== Proteome of human HepG2 hepatoblastoma cells grown with and without fetal bovine serum (rows 1–369 of 8501) ==

HepG2 is a human hepatoblastoma cell line widely used as a stand-in for liver cells in drug metabolism and toxicity testing. Here whole-cell lysates were analysed from cells grown in standard fetal bovine serum medium and in several serum-free media, some fully animal-free and some containing bovine transferrin or albumin. This page pools all of these culture conditions to describe what the cells contain overall.

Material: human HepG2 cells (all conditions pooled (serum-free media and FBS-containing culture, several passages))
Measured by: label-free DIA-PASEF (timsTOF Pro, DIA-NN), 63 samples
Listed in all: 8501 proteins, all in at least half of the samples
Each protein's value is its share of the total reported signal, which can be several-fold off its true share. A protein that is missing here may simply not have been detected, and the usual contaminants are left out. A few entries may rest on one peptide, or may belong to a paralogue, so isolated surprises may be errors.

Gene,Protein,Amount (ppm),Detected in
FABP1,"Fatty acid-binding protein, liver",6100,63/63
H2AC21,Histone H2A type 2-B,5900,63/63
H2BC12/H2BC5/H2BC4/…,Histone H2B type 1-K,5800,63/63
H4C1,Histone H4,5700,63/63
HSPE1,"10 kDa heat shock protein, mitochondrial",5400,63/63
H1-2,Histone H1.2,4400,63/63
ACTB,"Actin, cytoplasmic 1",4400,63/63
TUBB,Tubulin beta chain,4100,63/63
HSPD1,"60 kDa heat shock protein, mitochondrial",4000,63/63
TUBA1C,Tubulin alpha-1C chain,3600,63/63
KRT8,"Keratin, type II cytoskeletal 8",3600,63/63
LDHA,L-lactate dehydrogenase A chain,3500,63/63
DHRS2,"Dehydrogenase/reductase SDR family member 2, mitochondrial",3400,63/63
MIF,Macrophage migration inhibitory factor,3300,63/63
H2AC7,Histone H2A type 1-D,3300,63/63
ENO1,Alpha-enolase,3200,63/63
PDIA3,Protein disulfide-isomerase A3,3200,63/63
HSP90AB1,Heat shock protein HSP 90-beta,3100,63/63
HNRNPC,Heterogeneous nuclear ribonucleoproteins C1/C2,3000,63/63
PFN1,Profilin-1,3000,63/63
PEBP1,Phosphatidylethanolamine-binding protein 1,2900,63/63
RPL4,Large ribosomal subunit protein uL4,2800,63/63
P4HB,Protein disulfide-isomerase,2800,63/63
TUBB4B,Tubulin beta-4B chain,2800,63/63
PPIB,Peptidyl-prolyl cis-trans isomerase B,2700,63/63
HSPA5,Endoplasmic reticulum chaperone BiP,2700,63/63
ATP5F1A,"ATP synthase F(1) complex subunit alpha, mitochondrial",2700,63/63
EEF1A1,Elongation factor 1-alpha 1,2700,63/63
KRT19,"Keratin, type I cytoskeletal 19",2700,63/63
SLC25A4,ADP/ATP translocase 1,2700,63/63
RPS16,Small ribosomal subunit protein uS9,2600,63/63
HSPA9,"Stress-70 protein, mitochondrial",2600,63/63
PRDX3,"Thioredoxin-dependent peroxide reductase, mitochondrial",2600,63/63
GAPDH,Glyceraldehyde-3-phosphate dehydrogenase,2600,63/63
PRDX1,Peroxiredoxin-1,2500,63/63
GLUD1,"Glutamate dehydrogenase 1, mitochondrial",2400,63/63
TUBA4A,Tubulin alpha-4A chain,2300,63/63
H3-7,Histone H3-7,2300,63/63
EEF2,Elongation factor 2,2300,63/63
MDH2,"Malate dehydrogenase, mitochondrial",2300,63/63
HSP90B1,Endoplasmin,2300,63/63
TXN,Thioredoxin,2200,63/63
TUBB3,Tubulin beta-3 chain,2200,63/63
PRDX2,Peroxiredoxin-2,2100,63/63
RAN,GTP-binding nuclear protein Ran,2100,63/63
HSPA8,Heat shock cognate 71 kDa protein,2100,63/63
IDH2,"Isocitrate dehydrogenase [NADP], mitochondrial",2100,63/63
RPS25,Small ribosomal subunit protein eS25,2100,63/63
MDH1,"Malate dehydrogenase, cytoplasmic",2000,63/63
CANX,Calnexin,2000,63/63
RPSA,Small ribosomal subunit protein uS2,2000,63/63
PPIA,Peptidyl-prolyl cis-trans isomerase A,2000,63/63
ALDOA,Fructose-bisphosphate aldolase A,2000,63/63
FASN,Fatty acid synthase,2000,63/63
ANXA5,Annexin A5,1900,63/63
RPS3,Small ribosomal subunit protein uS3,1900,63/63
KRT18,"Keratin, type I cytoskeletal 18",1900,63/63
ATP5F1B,"ATP synthase F(1) complex subunit beta, mitochondrial",1900,63/63
AKR1C3,Aldo-keto reductase family 1 member C3,1900,63/63
IDH1,Isocitrate dehydrogenase [NADP] cytoplasmic,1900,63/63
EIF4A1,Eukaryotic initiation factor 4A-I,1900,63/63
PCBP1,Poly(rC)-binding protein 1,1900,63/63
H2AZ1/H2AZ2,Histone H2A.Z,1800,63/63
LRRC59,Leucine-rich repeat-containing protein 59,1800,63/63
RPS14,Small ribosomal subunit protein uS11,1800,63/63
RPLP1,Large ribosomal subunit protein P1,1800,63/63
CCT8,T-complex protein 1 subunit theta,1700,63/63
PDIA6,Protein disulfide-isomerase A6,1700,63/63
ALDH18A1,Delta-1-pyrroline-5-carboxylate synthase,1700,63/63
VDAC1,Non-selective voltage-gated ion channel VDAC1,1700,63/63
CTSD,Cathepsin D,1700,63/63
RPS13,Small ribosomal subunit protein uS15,1700,63/63
RPL18,Large ribosomal subunit protein eL18,1700,63/63
RPS9,Small ribosomal subunit protein uS4,1700,63/63
UGDH,UDP-glucose 6-dehydrogenase,1700,63/63
PRDX5,"Peroxiredoxin-5, mitochondrial",1700,63/63
NCL,Nucleolin,1700,63/63
HSPA6,Heat shock 70 kDa protein 6,1600,63/63
H2BC20P/H2BC19P,Putative histone H2B type 2-C,1600,63/63
SLC25A5,ADP/ATP translocase 2,1600,63/63
RPLP2,Large ribosomal subunit protein P2,1600,63/63
CLIC1,Chloride intracellular channel protein 1,1600,63/63
RPS23,Small ribosomal subunit protein uS12,1600,63/63
HADHB,"Trifunctional enzyme subunit beta, mitochondrial",1600,63/63
HNRNPK,Heterogeneous nuclear ribonucleoprotein K,1600,63/63
RPS6,Small ribosomal subunit protein eS6,1600,63/63
APRT,Adenine phosphoribosyltransferase,1600,63/63
NME2,Nucleoside diphosphate kinase B,1600,63/63
AKR1C2,Aldo-keto reductase family 1 member C2,1600,63/63
ATP5MG,"ATP synthase F(0) complex subunit g, mitochondrial",1600,63/63
HNRNPA2B1,Heterogeneous nuclear ribonucleoproteins A2/B1,1500,63/63
PHB2,Prohibitin-2,1500,63/63
HNRNPD,Heterogeneous nuclear ribonucleoprotein D0,1500,63/63
SLC25A3,Solute carrier family 25 member 3,1500,63/63
ILF3,Interleukin enhancer-binding factor 3,1500,63/63
RPL26L1,Ribosomal protein uL24-like,1500,63/63
NQO1,NAD(P)H dehydrogenase [quinone] 1,1500,63/63
PHGDH,D-3-phosphoglycerate dehydrogenase,1500,63/63
TXNDC5,Thioredoxin domain-containing protein 5,1400,63/63
SRSF3,Serine/arginine-rich splicing factor 3,1400,63/63
RPL12,Large ribosomal subunit protein uL11,1400,63/63
RPL27A,Large ribosomal subunit protein uL15,1400,63/63
CS,"Citrate synthase, mitochondrial",1400,63/63
MGST2,Microsomal glutathione S-transferase 2,1400,63/63
PKM,Pyruvate kinase PKM,1400,63/63
ETFA,"Electron transfer flavoprotein subunit alpha, mitochondrial",1400,63/63
HNRNPM,Heterogeneous nuclear ribonucleoprotein M,1400,63/63
TPI1,Triosephosphate isomerase,1400,63/63
RPS18,Small ribosomal subunit protein uS13,1400,63/63
EEF1G,Elongation factor 1-gamma,1400,63/63
HNRNPH1,Heterogeneous nuclear ribonucleoprotein H,1400,63/63
RPL22,Large ribosomal subunit protein eL22,1400,63/63
RPS27A,Ubiquitin-ribosomal protein eS31 fusion protein,1400,63/63
PDIA4,Protein disulfide-isomerase A4,1400,63/63
PGAM1,Phosphoglycerate mutase 1,1400,63/63
TRIM28,Transcription intermediary factor 1-beta,1400,63/63
RPL6,Large ribosomal subunit protein eL6,1400,63/63
H1-5,Histone H1.5,1400,63/63
RPS4X,"Small ribosomal subunit protein eS4, X isoform",1400,63/63
HNRNPR,Heterogeneous nuclear ribonucleoprotein R,1400,63/63
HADHA,"Trifunctional enzyme subunit alpha, mitochondrial",1400,63/63
DDX39B,Spliceosome RNA helicase DDX39B,1400,63/63
LRPPRC,"Leucine-rich PPR motif-containing protein, mitochondrial",1300,63/63
GOT2,"Aspartate aminotransferase, mitochondrial",1300,63/63
PSME1,Proteasome activator complex subunit 1,1300,63/63
HSPA1A/HSPA1B,Heat shock 70 kDa protein 1A,1300,63/63
ATIC,Bifunctional purine biosynthesis protein ATIC,1300,63/63
IGF2BP1,Insulin-like growth factor 2 mRNA-binding protein 1,1300,63/63
RPL29,Large ribosomal subunit protein eL29,1300,63/63
RAB1B,Ras-related protein Rab-1B,1300,63/63
FBL,rRNA 2'-O-methyltransferase fibrillarin,1300,63/63
DDOST,Dolichyl-diphosphooligosaccharide--protein glycosyltransferase 48 kDa subunit,1300,63/63
RPL34,Large ribosomal subunit protein eL34,1300,63/63
SOD1,Superoxide dismutase [Cu-Zn],1300,63/63
CFL1,Cofilin-1,1300,63/63
TKT,Transketolase,1300,63/63
ALDH1B1,"Aldehyde dehydrogenase X, mitochondrial",1300,63/63
SNRPB,Small nuclear ribonucleoprotein-associated proteins B and B',1300,63/63
ALDH1A1,Aldehyde dehydrogenase 1A1,1300,63/63
RPS10,Small ribosomal subunit protein eS10,1200,63/63
HSP90AA1,Heat shock protein HSP 90-alpha,1200,63/63
RPL23,Large ribosomal subunit protein uL14,1200,63/63
SNRPE,Small nuclear ribonucleoprotein E,1200,63/63
XRCC5,X-ray repair cross-complementing protein 5,1200,63/63
SNU13,NHP2-like protein 1,1200,63/63
RPL23A,Large ribosomal subunit protein uL23,1200,63/63
RPL31,Large ribosomal subunit protein eL31,1200,63/63
RPS4Y1,"Small ribosomal subunit protein eS4, Y isoform 1",1200,63/63
ATP5PO,"ATP synthase peripheral stalk subunit OSCP, mitochondrial",1200,63/63
RPS19,Small ribosomal subunit protein eS19,1200,63/63
MTTP,Microsomal triglyceride transfer protein large subunit,1200,63/63
TUFM,"Elongation factor Tu, mitochondrial",1200,63/63
MATR3,Matrin-3,1200,63/63
AKR1D1,Aldo-keto reductase family 1 member D1,1200,63/63
PABPC1,Polyadenylate-binding protein 1,1200,63/63
RPS7,Small ribosomal subunit protein eS7,1100,63/63
HNRNPA1,Heterogeneous nuclear ribonucleoprotein A1,1100,63/63
RPS20,Small ribosomal subunit protein uS10,1100,63/63
PGK1,Phosphoglycerate kinase 1,1100,63/63
SHMT2,"Serine hydroxymethyltransferase, mitochondrial",1100,63/63
SFN,14-3-3 protein sigma,1100,63/63
CUTA,Protein CutA,1100,63/63
RPS8,Small ribosomal subunit protein eS8,1100,63/63
ATP1A1,Sodium/potassium-transporting ATPase subunit alpha-1,1100,63/63
NANS,N-acetylneuraminate-9-phosphate synthase,1100,63/63
RPL30,Large ribosomal subunit protein eL30,1100,63/63
HNRNPU,Heterogeneous nuclear ribonucleoprotein U,1100,63/63
CLTC,Clathrin heavy chain 1,1100,63/63
MACROH2A1,Core histone macro-H2A.1,1100,63/63
SRSF1,Serine/arginine-rich splicing factor 1,1100,63/63
ACTN4,Alpha-actinin-4,1100,63/63
RPL7A,Large ribosomal subunit protein eL8,1000,63/63
GDI2,Rab GDP dissociation inhibitor beta,1000,63/63
PRDX6,Peroxiredoxin-6,1000,63/63
HNRNPDL,Heterogeneous nuclear ribonucleoprotein D-like,1000,63/63
ATP1B1,Sodium/potassium-transporting ATPase subunit beta-1,1000,63/63
RRBP1,Ribosome-binding protein 1,1000,63/63
EML4,Echinoderm microtubule-associated protein-like 4,1000,63/63
RACK1,Small ribosomal subunit protein RACK1,1000,63/63
HYOU1,Hypoxia up-regulated protein 1,1000,63/63
ACAT1,"Acetyl-CoA acetyltransferase, mitochondrial",990,63/63
RPL13,Large ribosomal subunit protein eL13,990,63/63
TALDO1,Transaldolase,990,63/63
ADH5,Alcohol dehydrogenase class-3,990,63/63
RPL13A,Large ribosomal subunit protein uL13,980,63/63
NDUFV2,"NADH dehydrogenase [ubiquinone] flavoprotein 2, mitochondrial",980,63/63
ARF4,ADP-ribosylation factor 4,980,63/63
RPL3,Large ribosomal subunit protein uL3,980,63/63
RPLP0,Large ribosomal subunit protein uL10,970,63/63
LMNA,Prelamin-A/C,960,63/63
H1-0,Histone H1.0,960,63/63
AGMAT,"Guanidino acid hydrolase, mitochondrial",960,63/63
RPL10A,Large ribosomal subunit protein uL1,950,63/63
RPL24,Large ribosomal subunit protein eL24,950,63/63
TXNDC12,Thioredoxin domain-containing protein 12,940,63/63
RPS5,Small ribosomal subunit protein uS7,940,63/63
VDAC2,Non-selective voltage-gated ion channel VDAC2,930,63/63
SUB1,Activated RNA polymerase II transcriptional coactivator p15,930,63/63
XRCC6,X-ray repair cross-complementing protein 6,930,63/63
VCP,Transitional endoplasmic reticulum ATPase,920,63/63
RPS2,Small ribosomal subunit protein uS5,910,63/63
SSR1,Translocon-associated protein subunit alpha,910,63/63
RPS3A,Small ribosomal subunit protein eS1,910,63/63
CCT3,T-complex protein 1 subunit gamma,910,63/63
PCBP2,Poly(rC)-binding protein 2,900,63/63
NPM1,Nucleophosmin,900,63/63
YWHAZ,14-3-3 protein zeta/delta,900,63/63
GPC3,Glypican-3,900,63/63
ACADSB,"Short/branched chain specific acyl-CoA dehydrogenase, mitochondrial",890,63/63
TRAP1,"Heat shock protein 75 kDa, mitochondrial",890,63/63
ATP5MF,"ATP synthase F(0) complex subunit f, mitochondrial",890,63/63
POR,NADPH--cytochrome P450 reductase,890,63/63
RPL32,Large ribosomal subunit protein eL32,890,63/63
PARK7,Parkinson disease protein 7,880,63/63
PCK2,"Phosphoenolpyruvate carboxykinase [GTP], mitochondrial",880,63/63
RALY,RNA-binding protein Raly,860,63/63
YWHAE,14-3-3 protein epsilon,860,63/63
TIMM13,Mitochondrial import inner membrane translocase subunit Tim13,860,63/63
ERP29,Endoplasmic reticulum resident protein 29,860,63/63
RPS15A,Small ribosomal subunit protein uS8,860,63/63
CCT4,T-complex protein 1 subunit delta,850,63/63
RPL11,Large ribosomal subunit protein uL5,850,63/63
PTGES3,Prostaglandin E synthase 3,840,63/63
PTBP1,Polypyrimidine tract-binding protein 1,840,63/63
VDAC3,Non-selective voltage-gated ion channel VDAC3,840,63/63
DDX17,Probable ATP-dependent RNA helicase DDX17,830,63/63
AK4,"Adenylate kinase 4, mitochondrial",830,63/63
RPL17,Large ribosomal subunit protein uL22,830,63/63
COX5B,"Cytochrome c oxidase subunit 5B, mitochondrial",830,63/63
CALR,Calreticulin,820,63/63
MT-CO2,Cytochrome c oxidase subunit 2,820,63/63
AHCY,Adenosylhomocysteinase,820,63/63
RPL14,Large ribosomal subunit protein eL14,810,63/63
PHB1,Prohibitin 1,810,63/63
CAP1,Adenylyl cyclase-associated protein 1,810,63/63
FUS,RNA-binding protein FUS,800,63/63
APEX1,DNA repair nuclease/redox regulator APEX1,800,63/63
RPL18A,Large ribosomal subunit protein eL20,800,63/63
FDFT1,Squalene synthase,800,63/63
PAFAH1B2,Platelet-activating factor acetylhydrolase IB subunit alpha2,790,63/63
STRBP,Spermatid perinuclear RNA-binding protein,790,63/63
FNDC3A,Fibronectin type-III domain-containing protein 3A,780,63/63
DHX9,ATP-dependent RNA helicase A,780,63/63
RPL27,Large ribosomal subunit protein eL27,770,63/63
PYCR1,"Pyrroline-5-carboxylate reductase 1, mitochondrial",760,63/63
RSL1D1,Ribosomal L1 domain-containing protein 1,760,63/63
UBE2I,SUMO-conjugating enzyme UBC9,760,63/63
FKBP1A,Peptidyl-prolyl cis-trans isomerase FKBP1A,760,63/63
QPRT,Nicotinate-nucleotide pyrophosphorylase [carboxylating],750,63/63
STOML2,"Stomatin-like protein 2, mitochondrial",740,63/63
VAT1,Synaptic vesicle membrane protein VAT-1 homolog,740,63/63
EIF5A,Eukaryotic translation initiation factor 5A-1,740,63/63
RPL35,Large ribosomal subunit protein uL29,730,63/63
ATP5F1E/ATP5F1EP2,"ATP synthase F(1) complex subunit epsilon, mitochondrial",730,63/63
RAC1,Ras-related C3 botulinum toxin substrate 1,730,63/63
CLPX,"ATP-dependent clpX-like chaperone, mitochondrial",720,63/63
SAR1A,Small COPII coat GTPase SAR1A,720,63/63
NME1,Nucleoside diphosphate kinase A,720,63/63
RPL36,Large ribosomal subunit protein eL36,720,63/63
CPVL,Probable serine carboxypeptidase CPVL,720,63/63
PSAT1,Phosphoserine aminotransferase,720,63/63
SRSF7,Serine/arginine-rich splicing factor 7,710,63/63
ACSL4,Long-chain-fatty-acid--CoA ligase 4,710,63/63
RBMX,"RNA-binding motif protein, X chromosome",700,63/63
CAPZB,F-actin-capping protein subunit beta,700,63/63
CTSB,Cathepsin B,700,63/63
FDPS,Farnesyl pyrophosphate synthase,700,63/63
RPL5,Large ribosomal subunit protein uL18,700,63/63
ATP5PB,"ATP synthase peripheral stalk subunit b, mitochondrial",690,63/63
ACLY,ATP-citrate synthase,690,63/63
INTS8,Integrator complex subunit 8,690,63/63
ALDH2,"Aldehyde dehydrogenase, mitochondrial",690,63/63
GSTO1,Glutathione S-transferase omega-1,680,63/63
RPL38,Large ribosomal subunit protein eL38,680,63/63
RBBP4,Histone-binding protein RBBP4,680,63/63
CRYZ,Quinone oxidoreductase,680,63/63
RPS12,Small ribosomal subunit protein eS12,680,63/63
CKAP4,Cytoskeleton-associated protein 4,680,63/63
GSR,"Glutathione reductase, mitochondrial",680,63/63
CES1,Liver carboxylesterase 1,670,63/63
PRKCSH,Glucosidase 2 subunit beta,670,63/63
KATNAL2,Katanin p60 ATPase-containing subunit A-like 2,670,54/63
DDT,D-dopachrome decarboxylase,670,63/63
DARS1,"Aspartate--tRNA ligase, cytoplasmic",660,63/63
SURF4,Surfeit locus protein 4,660,63/63
PAICS,Bifunctional phosphoribosylaminoimidazole carboxylase/phosphoribosylaminoimidazole succinocarboxamide synthetase,660,63/63
RPS11,Small ribosomal subunit protein uS17,660,63/63
RPL19,Large ribosomal subunit protein eL19,660,63/63
ARCN1,Coatomer subunit delta,650,63/63
MARS1,"Methionine--tRNA ligase, cytoplasmic",650,63/63
TMED10,Transmembrane emp24 domain-containing protein 10,650,63/63
RPL28,Large ribosomal subunit protein eL28,650,63/63
RPN1,Dolichyl-diphosphooligosaccharide--protein glycosyltransferase subunit 1,650,63/63
GGH,Gamma-glutamyl hydrolase,650,63/63
PRMT5,Protein arginine N-methyltransferase 5,650,63/63
SEC31A,Protein transport protein Sec31A,650,63/63
CCT2,T-complex protein 1 subunit beta,640,63/63
FLNB,Filamin-B,640,63/63
CYB5B,Cytochrome b5 type B,640,63/63
CCT5,T-complex protein 1 subunit epsilon,640,63/63
MYL6,Myosin light polypeptide 6,640,63/63
CYB5R3,NADH-cytochrome b5 reductase 3,630,63/63
RPS27,Small ribosomal subunit protein eS27,630,63/63
IPO4,Importin-4,630,63/63
NIPSNAP1,Protein NipSnap homolog 1,630,63/63
EEF1D,Elongation factor 1-delta,630,63/63
MPDU1,Mannose-P-dolichol utilization defect 1 protein,630,63/63
RPL7,Large ribosomal subunit protein uL30,630,63/63
PSMA1,Proteasome subunit alpha type-1,630,63/63
HM13,Signal peptide peptidase,620,63/63
NUTF2,Nuclear transport factor 2,620,63/63
YWHAQ,14-3-3 protein theta,620,63/63
U2AF2,Splicing factor U2AF 65 kDa subunit,620,63/63
SNRPD3,Small nuclear ribonucleoprotein Sm D3,620,63/63
RPL9,Large ribosomal subunit protein uL6,620,63/63
ARPC4,Actin-related protein 2/3 complex subunit 4,610,63/63
SND1,Staphylococcal nuclease domain-containing protein 1,610,63/63
SUCLG1,"Succinate--CoA ligase [ADP/GDP-forming] subunit alpha, mitochondrial",610,63/63
COPA,Coatomer subunit alpha,610,63/63
SFPQ,"Splicing factor, proline- and glutamine-rich",610,63/63
VIL1,Villin-1,600,63/63
EPHX1,Epoxide hydrolase 1,600,63/63
SRSF2,Serine/arginine-rich splicing factor 2,600,63/63
CMPK1,UMP-CMP kinase,600,63/63
PSMC2,26S proteasome regulatory subunit 7,600,63/63
ABAT,"4-aminobutyrate aminotransferase, mitochondrial",600,63/63
AK2,"Adenylate kinase 2, mitochondrial",600,63/63
GLO1,Lactoylglutathione lyase,600,63/63
COX4I1,"Cytochrome c oxidase subunit 4 isoform 1, mitochondrial",600,63/63
PSPH,Phosphoserine phosphatase,600,63/63
DDX21,Nucleolar RNA helicase 2,590,63/63
ICAM1,Intercellular adhesion molecule 1,590,63/63
AKR1B10,Aldo-keto reductase family 1 member B10,590,63/63
DDX3X,ATP-dependent RNA helicase DDX3X,590,63/63
ILF2,Interleukin enhancer-binding factor 2,580,63/63
SCP2,Sterol carrier protein 2,580,63/63
ST13,Hsc70-interacting protein,580,63/63
ANPEP,Aminopeptidase N,580,63/63
TPD52L2,Tumor protein D54,580,63/63
PDLIM1,PDZ and LIM domain protein 1,580,63/63
SPTAN1,"Spectrin alpha chain, non-erythrocytic 1",580,63/63
ACAA1,"3-ketoacyl-CoA thiolase, peroxisomal",580,63/63
PSMB2,Proteasome subunit beta type-2,570,63/63
HMGA1,High mobility group protein HMG-I/HMG-Y,570,63/63
ATP5F1D,"ATP synthase F(1) complex subunit delta, mitochondrial",570,63/63
UQCRC2,"Cytochrome b-c1 complex subunit 2, mitochondrial",570,63/63
PPP2R1A,Serine/threonine-protein phosphatase 2A 65 kDa regulatory subunit A alpha isoform,570,63/63
GOT1,"Aspartate aminotransferase, cytoplasmic",570,63/63
RPL8,Large ribosomal subunit protein uL2,570,63/63
PYGB,"Glycogen phosphorylase, brain form",570,63/63
MRPL12,Large ribosomal subunit protein bL12m,570,63/63
FKBP10,Peptidyl-prolyl cis-trans isomerase FKBP10,560,63/63
IARS1,"Isoleucine--tRNA ligase, cytoplasmic",560,63/63
ANP32A,Acidic leucine-rich nuclear phosphoprotein 32 family member A,560,63/63
GPI,Glucose-6-phosphate isomerase,560,63/63
SNRPGP15/SNRPG,Putative small nuclear ribonucleoprotein G-like protein 15,560,63/63
EIF6,Eukaryotic translation initiation factor 6,560,63/63
ACADM,"Medium-chain specific acyl-CoA dehydrogenase, mitochondrial",550,63/63
DHCR7,7-dehydrocholesterol reductase,550,63/63
FLNA,Filamin-A,550,63/63
SSB,Lupus La protein,550,63/63
DPYSL2,Dihydropyrimidinase-related protein 2,550,63/63
DPP4,Dipeptidyl peptidase 4,550,63/63
KPNB1,Importin subunit beta-1,550,63/63
SPTBN1,"Spectrin beta chain, non-erythrocytic 1",550,63/63
ACAT2,"Acetyl-CoA acetyltransferase, cytosolic",550,63/63
RTN4,Reticulon-4,540,63/63
PARP1,Poly [ADP-ribose] polymerase 1,540,63/63
TCP1,T-complex protein 1 subunit alpha,540,63/63

Liver fatty acid-binding protein, a hallmark of hepatocyte-derived cells, ranks at the very top, alongside histones, mitochondrial chaperones, cytoskeletal proteins and glycolytic enzymes. The simple-epithelium keratins 8 and 19 and several antioxidant proteins (peroxiredoxins 1–3, thioredoxin) are also among the most abundant. Values are each protein's percentage of the total measured intensity, not absolute amounts. Because the list combines serum-free and serum-grown cells, proteins that respond to culture medium are averaged across conditions.